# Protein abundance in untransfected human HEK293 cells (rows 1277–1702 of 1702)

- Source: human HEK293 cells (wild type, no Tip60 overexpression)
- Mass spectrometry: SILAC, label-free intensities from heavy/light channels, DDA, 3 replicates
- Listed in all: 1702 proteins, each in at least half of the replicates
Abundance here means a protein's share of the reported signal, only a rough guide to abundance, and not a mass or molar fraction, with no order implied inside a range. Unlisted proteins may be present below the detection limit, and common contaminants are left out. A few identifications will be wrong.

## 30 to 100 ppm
ABCB7 (Iron-sulfur clusters transporter ABCB7, mitochondrial) [O75027]; ABCD3 (ATP-binding cassette sub-family D member 3) [P28288]; ADD1 (Alpha-adducin) [P35611]; ADK (Adenosine kinase) [P55263]; AFG3L2 (Mitochondrial inner membrane m-AAA protease component AFG3L2) [Q9Y4W6]; AKR1B1 (Aldo-keto reductase family 1 member B1) [P15121]; ALCAM (CD166 antigen) [Q13740]; AP1G1 (AP-1 complex subunit gamma-1) [O43747]; AP2A2 (AP-2 complex subunit alpha-2) [O94973]; AP2M1 (AP-2 complex subunit mu) [Q96CW1]; ARF5 (ADP-ribosylation factor 5) [P84085]; ARPC1B (Actin-related protein 2/3 complex subunit 1B) [O15143]; ATP6V1C1 (V-type proton ATPase subunit C 1) [P21283]; ATXN10 (Ataxin-10) [Q9UBB4]; BAG3 (BAG family molecular chaperone regulator 3) [O95817]; BCAT2 (Branched-chain-amino-acid aminotransferase, mitochondrial) [O15382]; BCS1L (Mitochondrial chaperone BCS1) [Q9Y276]; BLM (RecQ-like DNA helicase BLM) [P54132]; BLMH (Bleomycin hydrolase) [Q13867].
BPNT1 (3'(2'),5'-bisphosphate nucleotidase 1) [O95861]; BYSL (Bystin) [Q13895]; CAV1 (Caveolin-1) [Q03135]; CCDC86 (Coiled-coil domain-containing protein 86) [Q9H6F5]; CD47 (Leukocyte surface antigen CD47) [Q08722]; CD59 (CD59 glycoprotein) [P13987]; CELF1 (CUGBP Elav-like family member 1) [Q92879]; CIAO1 (Probable cytosolic iron-sulfur protein assembly protein CIAO1) [O76071]; COPG2 (Coatomer subunit gamma-2) [Q9UBF2]; COPS3 (COP9 signalosome complex subunit 3) [Q9UNS2]; COPS4 (COP9 signalosome complex subunit 4) [Q9BT78]; COPS5 (COP9 signalosome complex subunit 5) [Q92905]; CORO7 (Coronin-7) [P57737]; COTL1 (Coactosin-like protein) [Q14019]; COX6B1 (Cytochrome c oxidase subunit 6B1) [P14854]; CPVL (Probable serine carboxypeptidase CPVL) [Q9H3G5]; CSRP1 (Cysteine and glycine-rich protein 1) [P21291]; CUL1 (Cullin-1) [Q13616]; CYRIB (CYFIP-related Rac1 interactor B) [Q9NUQ9].
DCTPP1 (dCTP pyrophosphatase 1) [Q9H773]; DDAH1 (N(G),N(G)-dimethylarginine dimethylaminohydrolase 1) [O94760]; DFFA (DNA fragmentation factor subunit alpha) [O00273]; DHX30 (ATP-dependent RNA helicase DHX30) [Q7L2E3]; DNAJA2 (DnaJ homolog subfamily A member 2) [O60884]; DNAJB11 (DnaJ homolog subfamily B member 11) [Q9UBS4]; DNMT1 (DNA (cytosine-5)-methyltransferase 1) [P26358]; DRG2 (Developmentally-regulated GTP-binding protein 2) [P55039]; EBP (3-beta-hydroxysteroid-Delta(8),Delta(7)-isomerase) [Q15125]; EIF2B3 (Translation initiation factor eIF2B subunit gamma) [Q9NR50]; EMC1 (ER membrane protein complex subunit 1) [Q8N766]; ERLIN1 (Erlin-1) [O75477]; EXOSC10 (Exosome complex component 10) [Q01780]; EXOSC2 (Exosome complex component RRP4) [Q13868]; EXOSC7 (Exosome complex component RRP42) [Q15024]; FAHD1 (Oxaloacetate tautomerase FAHD1, mitochondrial) [Q6P587]; FKBP2 (Peptidyl-prolyl cis-trans isomerase FKBP2) [P26885]; FLOT2 (Flotillin-2) [Q14254]; GALNT2 (Polypeptide N-acetylgalactosaminyltransferase 2) [Q10471].
GATD3 (Glutamine amidotransferase-like class 1 domain-containing protein 3, mitochondrial) [P0DPI2]; GNAS (Guanine nucleotide-binding protein G(s) subunit alpha isoforms XLas) [Q5JWF2]; GTF3C4 (General transcription factor 3C polypeptide 4) [Q9UKN8]; GYS1 (Glycogen [starch] synthase, muscle) [P13807]; HSD17B11 (Estradiol 17-beta-dehydrogenase 11) [Q8NBQ5]; IDI1 (Isopentenyl-diphosphate Delta-isomerase 1) [Q13907]; IGF2BP2 (Insulin-like growth factor 2 mRNA-binding protein 2) [Q9Y6M1]; IMPA1 (Inositol monophosphatase 1) [P29218]; IPO4 (Importin-4) [Q8TEX9]; IPO9 (Importin-9) [Q96P70]; IWS1 (Protein IWS1 homolog) [Q96ST2]; JUP [F5GWP8]; KPNA3 (Importin subunit alpha-4) [O00505]; LAMP1 (Lysosome-associated membrane glycoprotein 1) [P11279]; LASP1 (LIM and SH3 domain protein 1) [Q14847]; LPCAT1 (Lysophosphatidylcholine acyltransferase 1) [Q8NF37]; LRPAP1 (Alpha-2-macroglobulin receptor-associated protein) [P30533]; LSM2 (U6 snRNA-associated Sm-like protein LSm2) [Q9Y333]; LZIC (Protein LZIC) [Q8WZA0].
MANF (Mesencephalic astrocyte-derived neurotrophic factor) [P55145]; MCMBP (Mini-chromosome maintenance complex-binding protein) [Q9BTE3]; MKI67 (Proliferation marker protein Ki-67) [P46013]; MRPL21 (Large ribosomal subunit protein bL21m) [Q7Z2W9]; MRPL37 (Large ribosomal subunit protein mL37) [Q9BZE1]; MRPL39 (Large ribosomal subunit protein mL39) [Q9NYK5]; MRPL43 (Large ribosomal subunit protein mL43) [Q8N983]; MRPL45 (Large ribosomal subunit protein mL45) [Q9BRJ2]; MRPL53 (Large ribosomal subunit protein mL53) [Q96EL3]; MRPS17 (Small ribosomal subunit protein uS17m) [Q9Y2R5]; MRPS31 (Small ribosomal subunit protein mS31) [Q92665]; MRPS34 (Small ribosomal subunit protein mS34) [P82930]; MRPS5 (Small ribosomal subunit protein uS5m) [P82675]; MTA1 (Metastasis-associated protein MTA1) [Q13330]; MTA2 (Metastasis-associated protein MTA2) [O94776]; MTHFD1L (Monofunctional C1-tetrahydrofolate synthase, mitochondrial) [Q6UB35]; MYCBP (c-Myc-binding protein) [Q99417]; NCKAP1 (Nck-associated protein 1) [Q9Y2A7]; NDUFA11 (NADH dehydrogenase [ubiquinone] 1 alpha subcomplex subunit 11) [Q86Y39].
NDUFA8 (NADH dehydrogenase [ubiquinone] 1 alpha subcomplex subunit 8) [P51970]; NDUFB3 (NADH dehydrogenase [ubiquinone] 1 beta subcomplex subunit 3) [O43676]; NDUFS2 (NADH dehydrogenase [ubiquinone] iron-sulfur protein 2, mitochondrial) [O75306]; NELFCD (Negative elongation factor C/D) [Q8IXH7]; NGDN (Neuroguidin) [Q8NEJ9]; NLE1 (Notchless protein homolog 1) [Q9NVX2]; NME3 (Nucleoside diphosphate kinase 3) [Q13232]; NOC4L (Nucleolar complex protein 4 homolog) [Q9BVI4]; NOL11 (Nucleolar protein 11) [Q9H8H0]; NRAS/HRAS/KRAS (GTPase NRas) [P01111]; NUP214 (Nuclear pore complex protein Nup214) [P35658]; PAF1 (RNA polymerase II-associated factor 1 homolog) [Q8N7H5]; PAPSS2 (Bifunctional 3'-phosphoadenosine 5'-phosphosulfate synthase 2) [O95340]; PBK (Lymphokine-activated killer T-cell-originated protein kinase) [Q96KB5]; PDCD6 (Programmed cell death protein 6) [O75340]; PDS5B (Sister chromatid cohesion protein PDS5 homolog B) [Q9NTI5]; PEX14 (Peroxisomal membrane protein PEX14) [O75381]; PFAS (Phosphoribosylformylglycinamidine synthase) [O15067]; PFKL (ATP-dependent 6-phosphofructokinase, liver type) [P17858].
PFN2 (Profilin-2) [P35080]; PGM3 (Phosphoacetylglucosamine mutase) [O95394]; POLD2 (DNA polymerase delta subunit 2) [P49005]; POP1 (Ribonucleases P/MRP protein subunit POP1) [Q99575]; PPP5C (Serine/threonine-protein phosphatase 5) [P53041]; PREP (Prolyl endopeptidase) [P48147]; PRP4K (Serine/threonine-protein kinase PRP4 homolog) [Q13523]; PRPF3 (U4/U6 small nuclear ribonucleoprotein Prp3) [O43395]; PRPF40A (Pre-mRNA-processing factor 40 homolog A) [O75400]; PRPSAP2 (Phosphoribosyl pyrophosphate synthase-associated protein 2) [O60256]; PSMD10 (26S proteasome non-ATPase regulatory subunit 10) [O75832]; PYCR1 (Pyrroline-5-carboxylate reductase 1, mitochondrial) [P32322]; RABL6 (Rab-like protein 6) [Q3YEC7]; RAE1 (mRNA export factor RAE1) [P78406]; RBBP7 (Histone-binding protein RBBP7) [Q16576]; RBM12 (RNA-binding protein 12) [Q9NTZ6]; RBM26 (RNA-binding protein 26) [Q5T8P6]; RBM28 (RNA-binding protein 28) [Q9NW13]; RFC5 (Replication factor C subunit 5) [P40937].
RGS10 (Regulator of G-protein signaling 10) [O43665]; RNF20 (E3 ubiquitin-protein ligase BRE1A) [Q5VTR2]; RPL13 (Large ribosomal subunit protein eL13) [P26373]; RRP12 (RRP12-like protein) [Q5JTH9]; RTN3 (Reticulon-3) [O95197]; SCRN1 (Secernin-1) [Q12765]; SDHC (Succinate dehydrogenase cytochrome b560 subunit, mitochondrial) [Q99643]; SEC16A (Protein transport protein Sec16A) [O15027]; SEPHS1 (Selenide, water dikinase 1) [P49903]; SERPINB6 (Serpin B6) [P35237]; SLC7A5 (Large neutral amino acids transporter small subunit 1) [Q01650]; SLK (STE20-like serine/threonine-protein kinase) [Q9H2G2]; SNAP23 (Synaptosomal-associated protein 23) [O00161]; SNRPGP15/SNRPG (Putative small nuclear ribonucleoprotein G-like protein 15) [A8MWD9]; SNX1 (Sorting nexin-1) [Q13596]; SOAT1 (Sterol O-acyltransferase 1) [P35610]; SRC/YES1/FYN (Proto-oncogene tyrosine-protein kinase Src) [P12931]; STAG2 (Cohesin subunit SA-2) [Q8N3U4]; SUPT5H (Transcription elongation factor SPT5) [O00267].
SYAP1 (Synapse-associated protein 1) [Q96A49]; TBL1XR1/TBL1X/TBL1Y (F-box-like/WD repeat-containing protein TBL1XR1) [Q9BZK7]; TBL3 (Transducin beta-like protein 3) [Q12788]; THOC1 (THO complex subunit 1) [Q96FV9]; THOC2 (THO complex subunit 2) [Q8NI27]; TICAM2/TMED7 (TIR domain-containing adapter molecule 2) [Q86XR7]; TIGAR (Fructose-2,6-bisphosphatase TIGAR) [Q9NQ88]; TIMM9 (Mitochondrial import inner membrane translocase subunit Tim9) [Q9Y5J7]; TMEM205 (Transmembrane protein 205) [Q6UW68]; TOMM34 (Mitochondrial import receptor subunit TOM34) [Q15785]; TOMM5 (Mitochondrial import receptor subunit TOM5 homolog) [Q8N4H5]; TSNAX (Translin-associated protein X) [Q99598]; TUBB6 (Tubulin beta-6 chain) [Q9BUF5]; TWF1 (Twinfilin-1) [Q12792]; TXLNA (Alpha-taxilin) [P40222]; UCHL3 (Ubiquitin carboxyl-terminal hydrolase isozyme L3) [P15374]; UMPS (Uridine 5'-monophosphate synthase) [P11172]; VAMP7 (Vesicle-associated membrane protein 7) [P51809]; VPS26A (Vacuolar protein sorting-associated protein 26A) [O75436].
XRN2 (5'-3' exoribonuclease 2) [Q9H0D6].

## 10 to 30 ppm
AAMDC (Mth938 domain-containing protein) [Q9H7C9]; ABCF2 (ATP-binding cassette sub-family F member 2) [Q9UG63]; ACAT2 (Acetyl-CoA acetyltransferase, cytosolic) [Q9BWD1]; AK3 (GTP:AMP phosphotransferase AK3, mitochondrial) [Q9UIJ7]; ALDH3A2 (Aldehyde dehydrogenase family 3 member A2) [P51648]; ALDH5A1 (Succinate-semialdehyde dehydrogenase, mitochondrial) [P51649]; AP2S1 (AP-2 complex subunit sigma) [P53680]; APOO (MICOS complex subunit MIC26) [Q9BUR5]; ARF4 (ADP-ribosylation factor 4) [P18085]; ARFGEF1/ARFGEF2 (Brefeldin A-inhibited guanine nucleotide-exchange protein 1) [Q9Y6D6]; ARGLU1 (Arginine and glutamate-rich protein 1) [Q9NWB6]; ARIH1 (E3 ubiquitin-protein ligase ARIH1) [Q9Y4X5]; ARL8A/ARL8B (ADP-ribosylation factor-like protein 8A) [Q96BM9]; ATP1B1 (Sodium/potassium-transporting ATPase subunit beta-1) [P05026]; ATXN2L (Ataxin-2-like protein) [Q8WWM7]; BAX (Apoptosis regulator BAX) [Q07812]; BRK1 (Protein BRICK1) [Q8WUW1].
BUD31 (Protein BUD31 homolog) [P41223]; CADM1 (Cell adhesion molecule 1) [Q9BY67]; CAPZA2 (F-actin-capping protein subunit alpha-2) [P47755]; CBS (Cystathionine beta-synthase) [P35520]; CCDC124 (Coiled-coil domain-containing protein 124) [Q96CT7]; CCDC33 (Coiled-coil domain-containing protein 33) [Q8N5R6]; CDK11B/CDK11A (Cyclin-dependent kinase 11B) [P21127]; CDK5RAP3 (CDK5 regulatory subunit-associated protein 3) [Q96JB5]; CFAP20 (Cilia- and flagella-associated protein 20) [Q9Y6A4]; CHAMP1 (Chromosome alignment-maintaining phosphoprotein 1) [Q96JM3]; CHERP (Calcium homeostasis endoplasmic reticulum protein) [Q8IWX8]; CHID1 (Chitinase domain-containing protein 1) [Q9BWS9]; CLPX (ATP-dependent clpX-like chaperone, mitochondrial) [O76031]; CNOT1 (CCR4-NOT transcription complex subunit 1) [A5YKK6]; CNOT9 (CCR4-NOT transcription complex subunit 9) [Q92600]; COLGALT1 (Procollagen galactosyltransferase 1) [Q8NBJ5]; CPPED1 (Serine/threonine-protein phosphatase CPPED1) [Q9BRF8].
CPT2 (Carnitine O-palmitoyltransferase 2, mitochondrial) [P23786]; CRABP2 (Cellular retinoic acid-binding protein 2) [P29373]; CREM/CREB1/ATF1 (cAMP-responsive element modulator) [Q03060]; CSK (Tyrosine-protein kinase CSK) [P41240]; CTNNB1 (Catenin beta-1) [P35222]; CTNND1 (Catenin delta-1) [O60716]; CWF19L1 (CWF19-like protein 1) [Q69YN2]; CYB5B (Cytochrome b5 type B) [O43169]; DCTN4 (Dynactin subunit 4) [Q9UJW0]; DDB2 (DNA damage-binding protein 2) [Q92466]; DDX50 (ATP-dependent RNA helicase DDX50) [Q9BQ39]; DDX52 (Probable ATP-dependent RNA helicase DDX52) [Q9Y2R4]; DERA (Deoxyribose-phosphate aldolase) [Q9Y315]; DHCR24 (Delta(24)-sterol reductase) [Q15392]; DIAPH1 (Protein diaphanous homolog 1) [O60610]; DIS3 (Exosome complex exonuclease RRP44) [Q9Y2L1]; DLG1 (Disks large homolog 1) [Q12959].
DNAAF5 (Dynein axonemal assembly factor 5) [Q86Y56]; DPM1 (Dolichol-phosphate mannosyltransferase subunit 1) [O60762]; EHD4 (EH domain-containing protein 4) [Q9H223]; EIF4B (Eukaryotic translation initiation factor 4B) [P23588]; EML4 (Echinoderm microtubule-associated protein-like 4) [Q9HC35]; ENO2 (Gamma-enolase) [P09104]; ENY2 (Transcription and mRNA export factor ENY2) [Q9NPA8]; FAM98A (Protein FAM98A) [Q8NCA5]; FBXO22 (F-box only protein 22) [Q8NEZ5]; FERMT2/FERMT1 (Fermitin family homolog 2) [Q96AC1]; FLOT1 (Flotillin-1) [O75955]; GAPVD1 (GTPase-activating protein and VPS9 domain-containing protein 1) [Q14C86]; GCLC (Glutamate--cysteine ligase catalytic subunit) [P48506]; GCLM (Glutamate--cysteine ligase regulatory subunit) [P48507]; GLB1 (Beta-galactosidase) [P16278]; GLRX5 (Glutaredoxin-related protein 5, mitochondrial) [Q86SX6]; GLS (Glutaminase kidney isoform, mitochondrial) [O94925].
GLUL (Glutamine synthetase) [P15104]; GNL2 (Nucleolar GTP-binding protein 2) [Q13823]; GOLIM4 (Golgi integral membrane protein 4) [O00461]; GRSF1 (G-rich sequence factor 1) [Q12849]; H1-0 (Histone H1.0) [P07305]; HIBADH (3-hydroxyisobutyrate dehydrogenase, mitochondrial) [P31937]; HUWE1 (E3 ubiquitin-protein ligase HUWE1) [Q7Z6Z7]; IDH3G (Isocitrate dehydrogenase [NAD] subunit gamma, mitochondrial) [P51553]; IK (Protein Red) [Q13123]; IST1 (IST1 homolog) [P53990]; IVD (Isovaleryl-CoA dehydrogenase, mitochondrial) [P26440]; JMJD6 (Bifunctional arginine demethylase and lysyl-hydroxylase JMJD6) [Q6NYC1]; KIF2A (Kinesin-like protein KIF2A) [O00139]; LIG1 (DNA ligase 1) [P18858]; LSM12 (Protein LSM12) [Q3MHD2]; MACF1 (Microtubule-actin cross-linking factor 1, isoforms 1/2/3/4/5) [Q9UPN3]; MAGED2 (Melanoma-associated antigen D2) [Q9UNF1].
MAK16 (Protein MAK16 homolog) [Q9BXY0]; MAP1S (Microtubule-associated protein 1S) [Q66K74]; MAVS (Mitochondrial antiviral-signaling protein) [Q7Z434]; MCAT (Malonyl-CoA-acyl carrier protein transacylase, mitochondrial) [Q8IVS2]; MESD (LRP chaperone MESD) [Q14696]; MGST3 (Glutathione S-transferase 3, mitochondrial) [O14880]; MIPEP (Mitochondrial intermediate peptidase) [Q99797]; MMAB (Corrinoid adenosyltransferase MMAB) [Q96EY8]; MMUT (Methylmalonyl-CoA mutase, mitochondrial) [P22033]; MOV10 (Helicase MOV-10) [Q9HCE1]; MRPL1 (Large ribosomal subunit protein uL1m) [Q9BYD6]; MRPL38 (Large ribosomal subunit protein mL38) [Q96DV4]; MRPL46 (Large ribosomal subunit protein mL46) [Q9H2W6]; MRPL55 (Large ribosomal subunit protein mL55) [Q7Z7F7]; MRPL9 (Large ribosomal subunit protein bL9m) [Q9BYD2]; MRPS16 (Small ribosomal subunit protein bS16m) [Q9Y3D3]; MRPS28 (Small ribosomal subunit protein bS1m) [Q9Y2Q9].
MRPS6 (Small ribosomal subunit protein bS6m) [P82932]; MRPS9 (Small ribosomal subunit protein uS9m) [P82933]; MRRF (Ribosome-recycling factor, mitochondrial) [Q96E11]; MTOR (Serine/threonine-protein kinase mTOR) [P42345]; MTX2 (Metaxin-2) [O75431]; MXRA7 (Matrix-remodeling-associated protein 7) [P84157]; NADK2 (NAD kinase 2, mitochondrial) [Q4G0N4]; NAE1 (NEDD8-activating enzyme E1 regulatory subunit) [Q13564]; NAPA (Alpha-soluble NSF attachment protein) [P54920]; NCAPH (Condensin complex subunit 2) [Q15003]; NDUFB1 (NADH dehydrogenase [ubiquinone] 1 beta subcomplex subunit 1) [O75438]; NDUFS3 (NADH dehydrogenase [ubiquinone] iron-sulfur protein 3, mitochondrial) [O75489]; NIPSNAP1 (Protein NipSnap homolog 1) [Q9BPW8]; NOLC1 (Nucleolar and coiled-body phosphoprotein 1) [Q14978]; NOP14 (Nucleolar protein 14) [P78316]; NRDC (Nardilysin) [O43847]; NSA2 (Ribosome biogenesis protein NSA2 homolog) [O95478].
NUCKS1 (Nuclear ubiquitous casein and cyclin-dependent kinase substrate 1) [Q9H1E3]; NUDCD2 (NudC domain-containing protein 2) [Q8WVJ2]; NUDT11/NUDT4/NUDT10 (Diphosphoinositol polyphosphate phosphohydrolase 3-beta) [Q96G61]; NUDT19 (Acyl-coenzyme A diphosphatase NUDT19) [A8MXV4]; NUP188 (Nucleoporin NUP188) [Q5SRE5]; NUP50 (Nuclear pore complex protein Nup50) [Q9UKX7]; NUP88 (Nuclear pore complex protein Nup88) [Q99567]; OCIAD1 (OCIA domain-containing protein 1) [Q9NX40]; OSBPL11/OSBPL10 (Oxysterol-binding protein-related protein 11) [Q9BXB4]; PARN (Poly(A)-specific ribonuclease PARN) [O95453]; PDHA1 (Pyruvate dehydrogenase E1 component subunit alpha, somatic form, mitochondrial) [P08559]; PGAM5 (Serine/threonine-protein phosphatase PGAM5, mitochondrial) [Q96HS1]; PGM2 (Phosphopentomutase) [Q96G03]; PHF5A (PHD finger-like domain-containing protein 5A) [Q7RTV0]; PLAA (Phospholipase A-2-activating protein) [Q9Y263]; POFUT1 (GDP-fucose protein O-fucosyltransferase 1) [Q9H488]; POLD1 (DNA polymerase delta catalytic subunit) [P28340].
POLR2C (DNA-directed RNA polymerase II subunit RPB3) [P19387]; POLR2E (DNA-directed RNA polymerases I, II, and III subunit RPABC1) [P19388]; POR (NADPH--cytochrome P450 reductase) [P16435]; PPID (Peptidyl-prolyl cis-trans isomerase D) [Q08752]; PPIF (Peptidyl-prolyl cis-trans isomerase F, mitochondrial) [P30405]; PPIL1 (Peptidyl-prolyl cis-trans isomerase-like 1) [Q9Y3C6]; PPP1CC (Serine/threonine-protein phosphatase PP1-gamma catalytic subunit) [P36873]; PPP6R3 (Serine/threonine-protein phosphatase 6 regulatory subunit 3) [Q5H9R7]; PRPF38A (Pre-mRNA-splicing factor 38A) [Q8NAV1]; PRPF4 (U4/U6 small nuclear ribonucleoprotein Prp4) [O43172]; PSMD9 (26S proteasome non-ATPase regulatory subunit 9) [O00233]; PSMG1 (Proteasome assembly chaperone 1) [O95456]; PSPH (Phosphoserine phosphatase) [P78330]; PTGES2 (Prostaglandin E synthase 2) [Q9H7Z7]; PURA (Transcriptional activator protein Pur-alpha) [Q00577]; PWP1 (Periodic tryptophan protein 1 homolog) [Q13610]; PYM1 (Partner of Y14 and mago) [Q9BRP8].
RBM17 (Splicing factor 45) [Q96I25]; RBM42 (RNA-binding protein 42) [Q9BTD8]; REXO4 (RNA exonuclease 4) [Q9GZR2]; RHOT2 (Mitochondrial Rho GTPase 2) [Q8IXI1]; RMDN3 (Regulator of microtubule dynamics protein 3) [Q96TC7]; RPRD1A (Regulation of nuclear pre-mRNA domain-containing protein 1A) [Q96P16]; RRP1 (Ribosomal RNA processing protein 1 homolog A) [P56182]; RTCA (RNA 3'-terminal phosphate cyclase) [O00442]; SAP18 (Histone deacetylase complex subunit SAP18) [O00422]; SART1 (U4/U6.U5 tri-snRNP-associated protein 1) [O43290]; SART3 (Spliceosome associated factor 3, U4/U6 recycling protein) [Q15020]; SCARB2 (Lysosome membrane protein 2) [Q14108]; SCYL1 (N-terminal kinase-like protein) [Q96KG9]; SEC22B (Vesicle-trafficking protein SEC22b) [O75396]; SF3A2 (Splicing factor 3A subunit 2) [Q15428]; SGPL1 (Sphingosine-1-phosphate lyase 1) [O95470]; SH3BGRL (Adapter SH3BGRL) [O75368].
SKIC3 (Superkiller complex protein 3) [Q6PGP7]; SLC16A1 (Monocarboxylate transporter 1) [P53985]; SMARCC2 (SWI/SNF complex subunit SMARCC2) [Q8TAQ2]; SMARCE1 (SWI/SNF-related matrix-associated actin-dependent regulator of chromatin subfamily E member 1) [Q969G3]; SNX5 (Sorting nexin-5) [Q9Y5X3]; SRM (Spermidine synthase) [P19623]; SRPK1 (SRSF protein kinase 1) [Q96SB4]; STAM (Signal transducing adapter molecule 1) [Q92783]; STIM1 (Stromal interaction molecule 1) [Q13586]; STK26 (Serine/threonine-protein kinase 26) [Q9P289]; SUPV3L1 (ATP-dependent RNA helicase SUPV3L1, mitochondrial) [Q8IYB8]; SURF1 (Surfeit locus protein 1) [Q15526]; SURF6 (Surfeit locus protein 6) [O75683]; SWAP70 (Switch-associated protein 70) [Q9UH65]; TAF15 (TATA-binding protein-associated factor 2N) [Q92804]; THOC6 (THO complex subunit 6) [Q86W42]; TIPRL (TIP41-like protein) [O75663].
TK1 (Thymidine kinase, cytosolic) [P04183]; TM9SF3 (Transmembrane 9 superfamily member 3) [Q9HD45]; TMED5 (Transmembrane emp24 domain-containing protein 5) [Q9Y3A6]; TMEM106B (Transmembrane protein 106B) [Q9NUM4]; TMEM109 (Voltage-gated monoatomic cation channel TMEM109) [Q9BVC6]; TMEM43 (Transmembrane protein 43) [Q9BTV4]; TMOD3/TMOD1 (Tropomodulin-3) [Q9NYL9]; TMTC3 (Protein O-mannosyl-transferase TMTC3) [Q6ZXV5]; TOP2A (DNA topoisomerase 2-alpha) [P11388]; TOR1AIP1 (Torsin-1A-interacting protein 1) [Q5JTV8]; TOR1AIP2 (Torsin-1A-interacting protein 2) [Q8NFQ8]; TOX4/TOX3/TOX2 (TOX high mobility group box family member 4) [O94842]; TP53BP1 (TP53-binding protein 1) [Q12888]; TPP1 (Tripeptidyl-peptidase 1) [O14773]; TRRAP (Transformation/transcription domain-associated protein) [Q9Y4A5]; TTC1 (Tetratricopeptide repeat protein 1) [Q99614]; UBA3 (NEDD8-activating enzyme E1 catalytic subunit) [Q8TBC4].
UBE2O ((E3-independent) E2 ubiquitin-conjugating enzyme) [Q9C0C9]; UBE2S (Ubiquitin-conjugating enzyme E2 S) [Q16763]; UBLCP1 (Ubiquitin-like domain-containing CTD phosphatase 1) [Q8WVY7]; UBXN7 (UBX domain-containing protein 7) [O94888]; UGDH (UDP-glucose 6-dehydrogenase) [O60701]; UHRF1 (E3 ubiquitin-protein ligase UHRF1) [Q96T88]; UNC45A (Protein unc-45 homolog A) [Q9H3U1]; UQCRH (Cytochrome b-c1 complex subunit 6, mitochondrial) [P07919]; USP10 (Ubiquitin carboxyl-terminal hydrolase 10) [Q14694]; UTP18 (U3 small nucleolar RNA-associated protein 18 homolog) [Q9Y5J1]; UTP20 (Small subunit processome component 20 homolog) [O75691]; VRK1 (Serine/threonine-protein kinase VRK1) [Q99986]; WDR18 (WD repeat-containing protein 18) [Q9BV38]; WDR70 (WD repeat-containing protein 70) [Q9NW82]; YARS2 (Tyrosine--tRNA ligase, mitochondrial) [Q9Y2Z4]; ZC3H15 (Zinc finger CCCH domain-containing protein 15) [Q8WU90]; ZFR (Zinc finger RNA-binding protein) [Q96KR1].
ZNRD2 (Protein ZNRD2) [O60232]; ZRANB2 (Zinc finger Ran-binding domain-containing protein 2) [O95218].

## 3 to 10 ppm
ANKRD17 (Ankyrin repeat domain-containing protein 17) [O75179]; ATAD3B (ATPase family AAA domain-containing protein 3B) [Q5T9A4]; ATP6AP1 (V-type proton ATPase subunit S1) [Q15904]; BCAT1 (Branched-chain-amino-acid aminotransferase, cytosolic) [P54687]; CAST (Calpastatin) [P20810]; CD151 (CD151 antigen) [P48509]; CDC73 (Parafibromin) [Q6P1J9]; COPS7A (COP9 signalosome complex subunit 7a) [Q9UBW8]; CRKL (Crk-like protein) [P46109]; EEA1 (Early endosome antigen 1) [Q15075]; EMC3 (ER membrane protein complex subunit 3) [Q9P0I2]; EXOC8 (Exocyst complex component 8) [Q8IYI6]; FLII (Protein flightless-1 homolog) [Q13045]; GLMN (Glomulin) [Q92990]; GOLGB1 (Golgin subfamily B member 1) [Q14789]; HAGH (Hydroxyacylglutathione hydrolase, mitochondrial) [Q16775]; ILKAP (Integrin-linked kinase-associated serine/threonine phosphatase 2C) [Q9H0C8]; MGMT (Methylated-DNA--protein-cysteine methyltransferase) [P16455]; MON2 (Protein MON2 homolog) [Q7Z3U7]; MPP1 (55 kDa erythrocyte membrane protein) [Q00013]; NELFB (Negative elongation factor B) [Q8WX92]; NHP2 (H/ACA ribonucleoprotein complex subunit 2) [Q9NX24]; RNF40 (E3 ubiquitin-protein ligase BRE1B) [O75150]; RRP1B (Ribosomal RNA processing protein 1 homolog B) [Q14684]; SEH1L (Nucleoporin SEH1) [Q96EE3]; SLC25A12 (Electrogenic aspartate/glutamate antiporter SLC25A12, mitochondrial) [O75746]; SMARCA4 (SWI/SNF-related matrix-associated actin-dependent regulator of chromatin subfamily A member 4) [P51532]; SMARCC1 (SWI/SNF complex subunit SMARCC1) [Q92922].
SNX6 (Sorting nexin-6) [Q9UNH7]; SYPL1 (Synaptophysin-like protein 1) [Q16563]; UBA6 (Ubiquitin-like modifier-activating enzyme 6) [A0AVT1].